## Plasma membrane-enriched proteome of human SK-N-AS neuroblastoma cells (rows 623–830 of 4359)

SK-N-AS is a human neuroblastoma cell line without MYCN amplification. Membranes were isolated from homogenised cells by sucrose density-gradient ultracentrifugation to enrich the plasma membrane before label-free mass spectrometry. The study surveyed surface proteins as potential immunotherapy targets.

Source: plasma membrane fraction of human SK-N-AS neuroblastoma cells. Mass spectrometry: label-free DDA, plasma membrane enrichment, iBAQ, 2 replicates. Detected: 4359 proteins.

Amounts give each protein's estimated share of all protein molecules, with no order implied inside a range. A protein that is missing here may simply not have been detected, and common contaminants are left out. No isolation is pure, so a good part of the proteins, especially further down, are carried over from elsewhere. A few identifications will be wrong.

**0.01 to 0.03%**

| symbol | protein id | description |
| --- | --- | --- |
| AAAS | Q9NRG9 | Aladin |
| ABHD17B | Q5VST6 | Alpha/beta hydrolase domain-containing protein 17B |
| ACSL4 | O60488 | Long-chain-fatty-acid--CoA ligase 4 |
| ADAM10 | O14672 | Disintegrin and metalloproteinase domain-containing protein 10 |
| ADPGK | Q9BRR6 | ADP-dependent glucokinase |
| AGPAT1 | Q99943 | 1-acyl-sn-glycerol-3-phosphate acyltransferase alpha |
| AHSA1 | O95433 | Activator of 90 kDa heat shock protein ATPase homolog 1 |
| ALDH3A2 | P51648 | Aldehyde dehydrogenase family 3 member A2 |
| ANO6 | Q4KMQ2 | Anoctamin-6 |
| ANTXR1 | Q9H6X2 | Anthrax toxin receptor 1 |
| ANXA7 | P20073 | Annexin A7 |
| AP2A1 | O95782 | AP-2 complex subunit alpha-1 |
| APH1A | Q96BI3 | Gamma-secretase subunit APH-1A |
| APOO | Q9BUR5 | MICOS complex subunit MIC26 |
| ATL2 | Q8NHH9 | Atlastin-2 |
| ATP11C | Q8NB49 | Phospholipid-transporting ATPase IG |
| ATP13A1 | Q9HD20 | Endoplasmic reticulum transmembrane helix translocase |
| ATP6AP2 | O75787 | Renin receptor |
| ATP6V0A2 | Q9Y487 | V-type proton ATPase 116 kDa subunit a 2 |
| B2M | P61769 | Beta-2-microglobulin |
| BANF1 | O75531 | Barrier-to-autointegration factor |
| BET1L | Q9NYM9 | BET1-like protein |
| BID | P55957 | BH3-interacting domain death agonist |
| BRIX1 | Q8TDN6 | Ribosome biogenesis protein BRX1 homolog |
| CAPZA2 | P47755 | F-actin-capping protein subunit alpha-2 |
| CAPZB | P47756 | F-actin-capping protein subunit beta |
| CAV1 | Q03135 | Caveolin-1 |
| CCT3 | P49368 | T-complex protein 1 subunit gamma |
| CCT4 | P50991 | T-complex protein 1 subunit delta |
| CCT5 | P48643 | T-complex protein 1 subunit epsilon |
| CD109 | Q6YHK3 | CD109 antigen |
| CD63 | P08962 | CD63 antigen |
| CDH2 | P19022 | Cadherin-2 |
| CHCHD2/CHCHD2P9 | Q9Y6H1 | Coiled-coil-helix-coiled-coil-helix domain-containing protein 2 |
| CHMP5 | Q9NZZ3 | Charged multivesicular body protein 5 |
| CISD1 | Q9NZ45 | CDGSH iron-sulfur domain-containing protein 1 |
| CLCN3 | P51790 | H(+)/Cl(-) exchange transporter 3 |
| CLIC1 | O00299 | Chloride intracellular channel protein 1 |
| CLN3 | Q13286 | Battenin |
| CNP | P09543 | 2',3'-cyclic-nucleotide 3'-phosphodiesterase |
| CORO1C | Q9ULV4 | Coronin-1C |
| COX15 | Q7KZN9 | Heme A synthase COX15 |
| COX7A2L | O14548 | Cytochrome c oxidase subunit 7A2-like, mitochondrial |
| CRABP2 | P29373 | Cellular retinoic acid-binding protein 2 |
| CTAG1A | P78358 | Cancer/testis antigen 1 |
| CTNNB1 | P35222 | Catenin beta-1 |
| CTSB | P07858 | Cathepsin B |
| DAP3 | P51398 | Small ribosomal subunit protein mS29 |
| DDRGK1 | Q96HY6 | DDRGK domain-containing protein 1 |
| DHRS7 | Q9Y394 | Dehydrogenase/reductase SDR family member 7 |
| DLST | P36957 | Dihydrolipoyllysine-residue succinyltransferase component of 2-oxoglutarate dehydrogenase complex, mitochondrial |
| DNASE1L1 | P49184 | Deoxyribonuclease-1-like 1 |
| ECE1 | P42892 | Endothelin-converting enzyme 1 |
| EEF1B2 | P24534 | Elongation factor 1-beta |
| EFNB1 | P98172 | Ephrin-B1 |
| EIF3F | O00303 | Eukaryotic translation initiation factor 3 subunit F |
| EMC1 | Q8N766 | ER membrane protein complex subunit 1 |
| EMC2 | Q15006 | ER membrane protein complex subunit 2 |
| ERGIC3 | Q9Y282 | Endoplasmic reticulum-Golgi intermediate compartment protein 3 |
| ERH | P84090 | Enhancer of rudimentary homolog |
| ERLIN1 | O75477 | Erlin-1 |
| EXTL2 | Q9UBQ6 | Exostosin-like 2 |
| FAM20B | O75063 | Glycosaminoglycan xylosylkinase |
| FASN | P49327 | Fatty acid synthase |
| FKBP10 | Q96AY3 | Peptidyl-prolyl cis-trans isomerase FKBP10 |
| FLNB | O75369 | Filamin-B |
| FUNDC1 | Q8IVP5 | FUN14 domain-containing protein 1 |
| GAA | P10253 | Lysosomal alpha-glucosidase |
| GALNT7 | Q86SF2 | N-acetylgalactosaminyltransferase 7 |
| GDAP1 | Q8TB36 | Ganglioside-induced differentiation-associated protein 1 |
| GDI2 | P50395 | Rab GDP dissociation inhibitor beta |
| GLRX3 | O76003 | Glutaredoxin-3 |
| GOSR1 | O95249 | Golgi SNAP receptor complex member 1 |
| GPC1 | P35052 | Glypican-1 |
| HADHB | P55084 | Trifunctional enzyme subunit beta, mitochondrial |
| HEXB | P07686 | Beta-hexosaminidase subunit beta |
| HLA-C | P10321 | HLA class I histocompatibility antigen, C alpha chain |
| HM13 | Q8TCT9 | Signal peptide peptidase |
| HMGB1/HMGB1P1 | P09429 | High mobility group protein B1 |
| HSBP1 | O75506 | Heat shock factor-binding protein 1 |
| HSD17B11 | Q8NBQ5 | Estradiol 17-beta-dehydrogenase 11 |
| ILF3 | Q12906 | Interleukin enhancer-binding factor 3 |
| ILVBL | A1L0T0 | 2-hydroxyacyl-CoA lyase 2 |
| IPO5 | O00410 | Importin-5 |
| ITGA5 | P08648 | Integrin alpha-5 |
| ITM2C | Q9NQX7 | Integral membrane protein 2C |
| ITPRID2 | P28290 | Protein ITPRID2 |
| KDELR2 | P33947 | ER lumen protein-retaining receptor 2 |
| KIDINS220 | Q9ULH0 | Kinase D-interacting substrate of 220 kDa |
| KRAS | P01116 | GTPase KRas |
| LAMP2 | P13473 | Lysosome-associated membrane glycoprotein 2 |
| LHFPL2 | Q6ZUX7 | LHFPL tetraspan subfamily member 2 protein |
| LRPPRC | P42704 | Leucine-rich PPR motif-containing protein, mitochondrial |
| LRRN4 | Q8WUT4 | Leucine-rich repeat neuronal protein 4 |
| LYAR | Q9NX58 | Cell growth-regulating nucleolar protein |
| LYN | P07948 | Tyrosine-protein kinase Lyn |
| MAGEA4 | P43358 | Melanoma-associated antigen 4 |
| MAN2A1 | Q16706 | Alpha-mannosidase 2 |
| MANF | P55145 | Mesencephalic astrocyte-derived neurotrophic factor |
| MAP1LC3B/MAP1LC3B2 | Q9GZQ8 | Microtubule-associated protein 1 light chain 3 beta |
| MCFD2 | Q8NI22 | Multiple coagulation factor deficiency protein 2 |
| MOGS | Q13724 | Mannosyl-oligosaccharide glucosidase |
| MPDU1 | O75352 | Mannose-P-dolichol utilization defect 1 protein |
| MPV17 | P39210 | Mitochondrial inner membrane protein Mpv17 |
| MRC2 | Q9UBG0 | C-type mannose receptor 2 |
| MRPL10 | Q7Z7H8 | Large ribosomal subunit protein uL10m |
| MRPL37 | Q9BZE1 | Large ribosomal subunit protein mL37 |
| MRPL4 | Q9BYD3 | Large ribosomal subunit protein uL4m |
| MRPL43 | Q8N983 | Large ribosomal subunit protein mL43 |
| MRPL44 | Q9H9J2 | Large ribosomal subunit protein mL44 |
| MRPL49 | Q13405 | Large ribosomal subunit protein mL49 |
| MRPL50 | Q8N5N7 | Large ribosomal subunit protein mL50 |
| MRPL53 | Q96EL3 | Large ribosomal subunit protein mL53 |
| MT-ATP8 | P03928 | ATP synthase F(0) complex subunit 8 |
| MT-CO1 | P00395 | Cytochrome c oxidase subunit 1 |
| MT-ND5 | P03915 | NADH-ubiquinone oxidoreductase chain 5 |
| MTPN | P58546 | Myotrophin |
| MYH10 | P35580 | Myosin-10 |
| MYL6B | P14649 | Myosin light chain 6B |
| NAPA | P54920 | Alpha-soluble NSF attachment protein |
| NDUFA4 | O00483 | Cytochrome c oxidase subunit NDUFA4 |
| NDUFA6 | P56556 | NADH dehydrogenase [ubiquinone] 1 alpha subcomplex subunit 6 |
| NDUFAB1 | O14561 | Acyl carrier protein, mitochondrial |
| NDUFAF2 | Q8N183 | NADH dehydrogenase [ubiquinone] 1 alpha subcomplex assembly factor 2 |
| NDUFAF4 | Q9P032 | NADH dehydrogenase [ubiquinone] 1 alpha subcomplex assembly factor 4 |
| NONO | Q15233 | Non-POU domain-containing octamer-binding protein |
| NPM3 | O75607 | Nucleoplasmin-3 |
| NRP1 | O14786 | Neuropilin-1 |
| ODR4 | Q5SWX8 | Protein odr-4 homolog |
| PALM | O75781 | Paralemmin-1 |
| PCBP2 | Q15366 | Poly(rC)-binding protein 2 |
| PCYOX1 | Q9UHG3 | Prenylcysteine oxidase 1 |
| PEF1 | Q9UBV8 | Peflin |
| PGAM1 | P18669 | Phosphoglycerate mutase 1 |
| PIGU | Q9H490 | GPI-anchor transamidase component PIGU |
| PIP4P1 | Q86T03 | Type 1 phosphatidylinositol 4,5-bisphosphate 4-phosphatase |
| PIP4P2 | Q8N4L2 | Type 2 phosphatidylinositol 4,5-bisphosphate 4-phosphatase |
| PLD3 | Q8IV08 | 5'-3' exonuclease PLD3 |
| PPP2R1A | P30153 | Serine/threonine-protein phosphatase 2A 65 kDa regulatory subunit A alpha isoform |
| PRDX2 | P32119 | Peroxiredoxin-2 |
| PRDX4 | Q13162 | Peroxiredoxin-4 |
| PRDX6 | P30041 | Peroxiredoxin-6 |
| PRXL2A | Q9BRX8 | Peroxiredoxin-like 2A |
| PSMA5 | P28066 | Proteasome subunit alpha type-5 |
| PTGES3 | Q15185 | Prostaglandin E synthase 3 |
| QSOX2 | Q6ZRP7 | Sulfhydryl oxidase 2 |
| RAB13 | P51153 | Ras-related protein Rab-13 |
| RAB6A | P20340 | Ras-related protein Rab-6A |
| RAB8A | P61006 | Ras-related protein Rab-8A |
| RANBP1 | P43487 | Ran-specific GTPase-activating protein |
| RDH14 | Q9HBH5 | Retinol dehydrogenase 14 |
| RMDN3 | Q96TC7 | Regulator of microtubule dynamics protein 3 |
| RP2 | O75695 | Protein XRP2 |
| RPL22L1 | Q6P5R6 | Ribosomal protein eL22-like |
| RPL26L1 | Q9UNX3 | Ribosomal protein uL24-like |
| RPL28 | P46779 | Large ribosomal subunit protein eL28 |
| RPL39P5/RPL39 | Q59GN2 | Putative ribosomal protein eL39-like 5 |
| RPS10/RPS10P5 | P46783 | Small ribosomal subunit protein eS10 |
| RPS29 | P62273 | Small ribosomal subunit protein uS14 |
| RPSA | P08865 | Small ribosomal subunit protein uS2 |
| SCD | O00767 | Stearoyl-CoA desaturase |
| SEC61A1 | P61619 | Protein transport protein Sec61 subunit alpha isoform 1 |
| SEC63 | Q9UGP8 | Translocation protein SEC63 homolog |
| SEPTIN7 | Q16181 | Septin-7 |
| SFPQ | P23246 | Splicing factor, proline- and glutamine-rich |
| SLC17A5 | Q9NRA2 | Sialin |
| SLC35A3 | Q9Y2D2 | UDP-N-acetylglucosamine transporter |
| SLC35F6 | Q8N357 | Solute carrier family 35 member F6 |
| SLC38A7 | Q9NVC3 | Sodium-coupled neutral amino acid transporter 7 |
| SLC39A1 | Q9NY26 | Zinc transporter ZIP1 |
| SLC5A6 | Q9Y289 | Sodium-dependent multivitamin transporter |
| SLC7A5 | Q01650 | Large neutral amino acids transporter small subunit 1 |
| SLIRP | Q9GZT3 | SRA stem-loop-interacting RNA-binding protein, mitochondrial |
| SNU13 | P55769 | NHP2-like protein 1 |
| SOAT1 | P35610 | Sterol O-acyltransferase 1 |
| SOD1 | P00441 | Superoxide dismutase [Cu-Zn] |
| SQSTM1 | Q13501 | Sequestosome-1 |
| SSBP1 | Q04837 | Single-stranded DNA-binding protein, mitochondrial |
| STARD3NL | O95772 | STARD3 N-terminal-like protein |
| STT3A | P46977 | Dolichyl-diphosphooligosaccharide--protein glycosyltransferase subunit STT3A |
| STX3 | Q13277 | Syntaxin-3 |
| STX8 | Q9UNK0 | Syntaxin-8 |
| THEM6 | Q8WUY1 | Protein THEM6 |
| TIMM22 | Q9Y584 | Mitochondrial import inner membrane translocase subunit Tim22 |
| TIMM23/TIMM23B | O14925 | Mitochondrial import inner membrane translocase subunit Tim23 |
| TIMMDC1 | Q9NPL8 | Complex I assembly factor TIMMDC1, mitochondrial |
| TLR3 | O15455 | Toll-like receptor 3 |
| TM9SF1 | O15321 | Transmembrane 9 superfamily member 1 |
| TMCO1 | Q9UM00 | Calcium load-activated calcium channel |
| TMEM167A | Q8TBQ9 | Protein kish-A |
| TMEM243 | Q9BU79 | Transmembrane protein 243 |
| TMEM50B | P56557 | Transmembrane protein 50B |
| TMEM63B | Q5T3F8 | Mechanosensitive cation channel TMEM63B |
| TMX3 | Q96JJ7 | Protein disulfide-isomerase TMX3 |
| TOMM6 | Q96B49 | Mitochondrial import receptor subunit TOM6 homolog |
| TOP1 | P11387 | DNA topoisomerase 1 |
| TOR1AIP2 | Q8NFQ8 | Torsin-1A-interacting protein 2 |
| TPBG | Q13641 | Trophoblast glycoprotein |
| TPT1 | P13693 | Translationally-controlled tumor protein |
| TRAP1 | Q12931 | Heat shock protein 75 kDa, mitochondrial |
| TUBA1A | Q71U36 | Tubulin alpha-1A chain |
| TUBB8 | Q3ZCM7 | Tubulin beta-8 chain |
| UGGT1 | Q9NYU2 | UDP-glucose:glycoprotein glucosyltransferase 1 |
| UQCC2 | Q9BRT2 | Ubiquinol-cytochrome c reductase complex assembly factor 2 |
| VAPB | O95292 | Vesicle-associated membrane protein-associated protein B/C |
| VASN | Q6EMK4 | Vasorin |
| VKORC1 | Q9BQB6 | Vitamin K epoxide reductase complex subunit 1 |
| YME1L1 | Q96TA2 | ATP-dependent zinc metalloprotease YME1L1 |